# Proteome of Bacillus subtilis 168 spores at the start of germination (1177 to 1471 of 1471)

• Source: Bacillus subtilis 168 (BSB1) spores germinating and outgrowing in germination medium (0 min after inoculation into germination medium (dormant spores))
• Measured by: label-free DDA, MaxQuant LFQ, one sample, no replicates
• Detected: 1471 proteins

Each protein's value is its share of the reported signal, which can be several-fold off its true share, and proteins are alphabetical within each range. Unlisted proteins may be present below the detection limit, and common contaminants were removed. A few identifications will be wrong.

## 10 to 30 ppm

| gene | description |
| --- | --- |
| alr1 | Alanine racemase 1 |
| alsD | Alpha-acetolactate decarboxylase |
| amiN | Amicoumacin kinase |
| aroH | Chorismate mutase AroH |
| artQ | Arginine transport system permease protein ArtQ |
| birA | Bifunctional ligase/repressor BirA |
| cgoX | Coproporphyrinogen III oxidase |
| chaA | Ca(2+)/H(+) antiporter ChaA |
| coaBC | Coenzyme A biosynthesis bifunctional protein CoaBC |
| cotA | Laccase |
| cotW | Spore coat protein W |
| cshB | DEAD-box ATP-dependent RNA helicase CshB |
| ctpA | Carboxy-terminal processing protease CtpA |
| cypB | Bifunctional cytochrome P450/NADPH--P450 reductase 2 |
| czrA | HTH-type transcriptional repressor CzrA |
| dltA | D-alanine--D-alanyl carrier protein ligase |
| dnaJ | Chaperone protein DnaJ |
| dxs | 1-deoxy-D-xylulose-5-phosphate synthase |
| ecsA | ABC-type transporter ATP-binding protein EcsA |
| engB | Probable GTP-binding protein EngB |
| era | GTPase Era |
| fabHB | Beta-ketoacyl-[acyl-carrier-protein] synthase III 2 |
| fabZ | 3-hydroxyacyl-[acyl-carrier-protein] dehydratase FabZ |
| fadR | Fatty acid metabolism regulator protein |
| ganR | HTH-type transcriptional regulator GanR |
| gerKA | Spore germination protein KA |
| gmuD | 6-phospho-beta-glucosidase GmuD |
| hemZ | Oxygen-independent coproporphyrinogen-III oxidase-like protein HemZ |
| hepS | Heptaprenyl diphosphate synthase component 1 |
| khtT | K(+)/H(+) antiporter subunit KhtT |
| ltaS2 | Lipoteichoic acid synthase 2 |
| lutB | Lactate utilization protein B |
| maf | dTTP/UTP pyrophosphatase |
| mcsB | Protein-arginine kinase |
| menE | 2-succinylbenzoate--CoA ligase |
| minC | Septum site-determining protein MinC |
| mnmM | tRNA (mnm(5)s(2)U34)-methyltransferase |
| msmX | Oligosaccharides import ATP-binding protein MsmX |
| nfi | Endonuclease V |
| nos | Nitric oxide synthase oxygenase |
| opuAB | Glycine betaine transport system permease protein OpuAB |
| padR | Negative transcriptional regulator PadR |
| parE | DNA topoisomerase 4 subunit B |
| pbpC | Penicillin-binding protein 3 |
| pbpF | Penicillin-binding protein 1F |
| pheA | Prephenate dehydratase |
| ptsA | Phosphotransferase enzyme IIA component PtsA |
| pyrF | Orotidine 5'-phosphate decarboxylase |
| qcrC | Menaquinol:cytochrome c reductase cytochrome c subunit |
| queF | NADPH-dependent 7-cyano-7-deazaguanine reductase |
| racX | Broad specificity amino-acid racemase RacX |
| recN | DNA repair protein RecN |
| remB | Extracellular matrix regulatory protein B |
| rlbA | Probable ribosome maturation protein RlbA |
| rluB | Ribosomal large subunit pseudouridine synthase B |
| rnc | Ribonuclease 3 |
| rnmV | Ribonuclease M5 |
| rny | Ribonuclease Y |
| rpsT | Small ribosomal subunit protein bS20 |
| rpsU | Small ribosomal subunit protein bS21 |
| rsbRA | RsbT co-antagonist protein RsbRA |
| rsmB | Probable ribosomal RNA small subunit methyltransferase B |
| sepF | Cell division protein SepF |
| sinI | Protein SinI |
| sirC | Precorrin-2 dehydrogenase |
| skfG | Uncharacterized protein SkfG |
| spoIIID | Stage III sporulation protein D |
| sucD | Succinate--CoA ligase [ADP-forming] subunit alpha |
| tagF | Teichoic acid poly(glycerol phosphate) polymerase |
| tmcAL | tRNA(Met) cytidine acetate ligase |
| tmk | Thymidylate kinase |
| topA | DNA topoisomerase 1 |
| trmR | tRNA 5-hydroxyuridine methyltransferase |
| ung | Uracil-DNA glycosylase |
| ureB | Urease subunit beta |
| xynB | Beta-xylosidase |
| yabA | Replication initiation control protein YabA |
| ycbG | Uncharacterized HTH-type transcriptional regulator YcbG |
| yceC | Stress response protein SCP2 |
| ydjO | Uncharacterized protein YdjO |
| yeeB | Putative ATP-dependent helicase YeeB |
| yerA | Putative adenine deaminase YerA |
| yfiV | Uncharacterized HTH-type transcriptional regulator YfiV |
| yfiY | Probable siderophore-binding lipoprotein YfiY |
| yfmL | Probable ATP-dependent RNA helicase YfmL |
| yfmP | HTH-type transcriptional regulator YfmP |
| yhaR | Putative enoyl-CoA hydratase/isomerase YhaR |
| yhbE | Uncharacterized protein YhbE |
| yhfQ | Putative ABC transporter substrate-binding lipoprotein YhfQ |
| yhjD | Uncharacterized protein YhjD |
| yisT | Uncharacterized protein YisT |
| yisX | Uncharacterized protein YisX |
| yjcK | Probable N-acetyltransferase YjcK |
| yjdA | Uncharacterized oxidoreductase YjdA |
| ylbL | Uncharacterized protein YlbL |
| ylmD | Purine nucleoside phosphorylase YlmD |
| ylqD | Uncharacterized protein YlqD |
| ymcA | Uncharacterized protein YmcA |
| ymfI | Uncharacterized oxidoreductase YmfI |
| yndM | Uncharacterized membrane protein YndM |
| yneQ | Uncharacterized protein YneQ |
| yodJ | Putative carboxypeptidase YodJ |
| yojF | Uncharacterized protein YojF |
| yojN | Uncharacterized protein YojN |
| yokL | SPbeta prophage-derived uncharacterized N-acetyltransferase YokL |
| yoyC | Uncharacterized protein YoyC |
| ypgQ | Uncharacterized protein YpgQ |
| ypmQ | SCO1 protein homolog |
| ypoC | Uncharacterized protein YpoC |
| yppE | Uncharacterized protein YppE |
| ypsC | Putative RNA methyltransferase YpsC |
| yqhL | Uncharacterized protein YqhL |
| yqkB | Uncharacterized protein YqkB |
| yrhO | Uncharacterized protein YrhO |
| yrkF | Putative sulfur carrier protein YrkF |
| yrpD | Uncharacterized protein YrpD |
| yrrD | Uncharacterized protein YrrD |
| yrrT | Uncharacterized methyltransferase YrrT |
| yslB | Uncharacterized protein YslB |
| ytfP | Uncharacterized protein YtfP |
| ytzG | Uncharacterized RNA pseudouridine synthase YtzG |
| yugE | Uncharacterized protein YugE |
| yvbH | Uncharacterized protein YvbH |
| ywdF | Uncharacterized glycosyltransferase YwdF |
| yxaF | Uncharacterized HTH-type transcriptional regulator YxaF |
| yxdJ | Transcriptional regulatory protein YxdJ |
| yxiG | Uncharacterized protein YxiG |
| yxlJ | Putative 3-methyladenine DNA glycosylase |
| yybJ | Uncharacterized ABC transporter ATP-binding protein YybJ |
| yydK | Uncharacterized HTH-type transcriptional regulator YydK |
| zapA | Cell division protein ZapA |

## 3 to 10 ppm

| gene name | protein |
| --- | --- |
| acuA | Acetoin utilization protein AcuA |
| addB | ATP-dependent helicase/deoxyribonuclease subunit B |
| amhX | Amidohydrolase AmhX |
| amyX | Pullulanase |
| bcaP | Branched-chain amino acid permease BcaP |
| bceB | Bacitracin export permease protein BceB |
| cah | Cephalosporin-C deacetylase |
| ccrZ | Cell cycle regulator CcrZ |
| cheA | Chemotaxis protein CheA |
| coaA | Pantothenate kinase |
| coaD | Phosphopantetheine adenylyltransferase |
| coaX | Type III pantothenate kinase |
| cotB | Spore coat protein B |
| cysC | Probable adenylyl-sulfate kinase |
| cysH | Adenosine 5'-phosphosulfate reductase 1 |
| dapF | Diaminopimelate epimerase |
| dhbC | Isochorismate synthase DhbC |
| efeM | Iron uptake system component EfeM |
| glcT | PtsGHI operon antiterminator |
| glpP | Glycerol uptake operon antiterminator regulatory protein |
| glsA2 | Glutaminase 2 |
| gltB | Glutamate synthase [NADPH] small chain |
| glxK | Glycerate kinase |
| gmuR | HTH-type transcriptional regulator GmuR |
| gudB | Cryptic catabolic NAD-specific glutamate dehydrogenase GudB |
| helD | DNA helicase IV |
| hemD | Uroporphyrinogen-III synthase |
| hepT | Heptaprenyl diphosphate synthase component 2 |
| hisF | Imidazole glycerol phosphate synthase subunit HisF |
| htpX | Protease HtpX homolog |
| htrB | Serine protease Do-like HtrB |
| katE | Catalase-2 |
| khpA | RNA-binding protein KhpA |
| khpB | RNA-binding protein KhpB |
| lctP | L-lactate permease |
| liaR | Transcriptional regulatory protein LiaR |
| mecB | Adapter protein MecA 2 |
| menH | Putative 2-succinyl-6-hydroxy-2,4-cyclohexadiene-1-carboxylate synthase |
| mta | HTH-type transcriptional activator mta |
| mtlD | Mannitol-1-phosphate 5-dehydrogenase |
| mtnW | 2,3-diketo-5-methylthiopentyl-1-phosphate enolase |
| murQ | N-acetylmuramic acid 6-phosphate etherase |
| panE | 2-dehydropantoate 2-reductase |
| pfyP | Blue-light photoreceptor |
| pgpH | Cyclic-di-AMP phosphodiesterase PgpH |
| pksS | Polyketide biosynthesis cytochrome P450 PksS |
| plsC | 1-acyl-sn-glycerol-3-phosphate acyltransferase |
| prkC | Serine/threonine-protein kinase PrkC |
| proB | Glutamate 5-kinase 1 |
| proI | Pyrroline-5-carboxylate reductase 2 |
| queE | 7-carboxy-7-deazaguanine synthase |
| racE | Glutamate racemase 1 |
| rimI | Putative [ribosomal protein bS18]-alanine N-acetyltransferase |
| rlmH | Ribosomal RNA large subunit methyltransferase H |
| rnhA | 14.7 kDa ribonuclease H-like protein |
| rocD | Ornithine aminotransferase |
| rsbRC | RsbT co-antagonist protein RsbRC |
| rsbX | Phosphoserine phosphatase RsbX |
| rsmE | Ribosomal RNA small subunit methyltransferase E |
| ruvA | Holliday junction branch migration complex subunit RuvA |
| scmP | N-acetylcysteine deacetylase |
| sirB | Sirohydrochlorin ferrochelatase |
| spx | Global transcriptional regulator Spx |
| tcdA | tRNA threonylcarbamoyladenosine dehydratase |
| tcyC | L-cystine import ATP-binding protein TcyC |
| thiN | Thiamine pyrophosphokinase |
| trmB | tRNA (guanine-N(7)-)-methyltransferase |
| vpr | Minor extracellular protease Vpr |
| yaaN | Uncharacterized protein YaaN |
| yabP | Spore protein YabP |
| ycgE | Uncharacterized HTH-type transcriptional regulator YcgE |
| yclF | Uncharacterized transporter YclF |
| yclJ | Uncharacterized transcriptional regulatory protein YclJ |
| ycsA | Probable tartrate dehydrogenase/decarboxylase |
| ycsD | Uncharacterized protein YcsD |
| ycsI | Putative hydro-lyase YcsI |
| ycsN | Uncharacterized oxidoreductase YcsN |
| ydbB | Uncharacterized protein YdbB |
| ydbC | Uncharacterized protein YdbC |
| ydeE | Uncharacterized HTH-type transcriptional regulator YdeE |
| ydeM | Uncharacterized protein YdeM |
| ydiR | Type II restriction enzyme BsuMI component YdiR |
| ydiS | Type II restriction enzyme BsuMI component YdiS |
| yetF | UPF0702 transmembrane protein YetF |
| yetH | Uncharacterized protein YetH |
| yetN | Uncharacterized protein YetN |
| yfiT | Putative metal-dependent hydrolase YfiT |
| yfjP | Putative DNA-3-methyladenine glycosylase YfjP |
| yflK | Uncharacterized protein YflK |
| yfmM | Uncharacterized ABC transporter ATP-binding protein YfmM |
| yhcT | Uncharacterized RNA pseudouridine synthase YhcT |
| yhdL | Probable anti-sigma-M factor YhdL |
| yheB | UPF0754 membrane protein YheB |
| yitH | Uncharacterized N-acetyltransferase YitH |
| yitI | Uncharacterized N-acetyltransferase YitI |
| yjbM | GTP pyrophosphokinase YjbM |
| yjoB | Uncharacterized ATPase YjoB |
| ykoG | Uncharacterized transcriptional regulatory protein YkoG |
| yoaE | Probable oxidoreductase YoaE |
| yoeD | Uncharacterized protein YoeD |
| yogA | Uncharacterized zinc-type alcohol dehydrogenase-like protein YogA |
| yokD | SPbeta prophage-derived aminoglycoside N(3')-acetyltransferase-like protein YokD |
| yozO | Uncharacterized protein YozO |
| ypfA | Uncharacterized protein YpfA |
| yqeG | Probable phosphatase YqeG |
| yqgN | Uncharacterized protein YqgN |
| yqiR | Putative sigma L-dependent transcriptional regulator YqiR |
| yqjC | Uncharacterized protein YqjC |
| yqxC | Putative rRNA methyltransferase YqxC |
| yqxK | Uncharacterized protein YqxK |
| yqzC | Uncharacterized protein YqzC |
| yrbE | Uncharacterized oxidoreductase YrbE |
| yrhE | Putative formate dehydrogenase YrhE |
| ytcD | Uncharacterized HTH-type transcriptional regulator YtcD |
| ytmA | Uncharacterized peptidase YtmA |
| ytqA | Uncharacterized protein YtqA |
| ytrA | HTH-type transcriptional repressor YtrA |
| yueE | Putative phosphohydrolase YueE |
| yueH | Uncharacterized protein YueH |
| yugS | UPF0053 protein YugS |
| yukC | ESX secretion system protein YukC |
| yvaM | AB hydrolase superfamily protein YvaM |
| yvgK | Uncharacterized protein YvgK |
| ywbC | Uncharacterized protein YwbC |
| ywbO | Uncharacterized protein YwbO |
| ywjB | Uncharacterized protein YwjB |
| ywnH | Putative phosphinothricin acetyltransferase YwnH |
| ywqH | Protein YwqH |
| yxaD | Uncharacterized HTH-type transcriptional regulator YxaD |
| yxeM | Probable amino-acid-binding protein YxeM |
| yxjL | Uncharacterized transcriptional regulatory protein YxjL |
| yyaE | Probable oxidoreductase YyaE |
| yyaQ | Uncharacterized protein YyaQ |
| yycD | Uncharacterized protein YycD |
| yydB | Uncharacterized metallophosphoesterase-like protein YydB |
| yydI | Probable peptide export ATP-binding protein YydI |

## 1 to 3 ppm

| symbol | description |
| --- | --- |
| dhbF | Dimodular nonribosomal peptide synthase |
| ftsX | Cell division protein FtsX |
| gamR | HTH-type transcriptional repressor GamR |
| gltA | Glutamate synthase [NADPH] large chain |
| lipL | Octanoyl-[GcvH]:protein N-octanoyltransferase |
| mgfK | Gluconeogenesis factor |
| moaA | GTP 3',8-cyclase |
| murAA | UDP-N-acetylglucosamine 1-carboxyvinyltransferase 1 |
| purM | Phosphoribosylformylglycinamidine cyclo-ligase |
| rapG | Regulatory protein RapG |
| scmK | N-acetyl-S-(2-succino)cysteine monooxygenase |
| scpB | Segregation and condensation protein B |
| smc | Chromosome partition protein Smc |
| srfAC | Surfactin synthase subunit 3 |
| srfAD | Surfactin synthase thioesterase subunit |
| thiC | Phosphomethylpyrimidine synthase |
| thiD | Hydroxymethylpyrimidine/phosphomethylpyrimidine kinase |
| thiG | Thiazole synthase |
| ybfN | Uncharacterized protein YbfN |
| ybyB | Uncharacterized protein YbyB |
| ycgJ | Uncharacterized methyltransferase YcgJ |
| yfhE | Uncharacterized protein YfhE |
| yitF | Putative isomerase YitF |
| yitG | Uncharacterized MFS-type transporter YitG |
| ykfA | Probable murein peptide carboxypeptidase |
| yrbG | UPF0702 transmembrane protein YrbG |
| ytlQ | Uncharacterized protein YtlQ |
| yxbG | Uncharacterized oxidoreductase YxbG |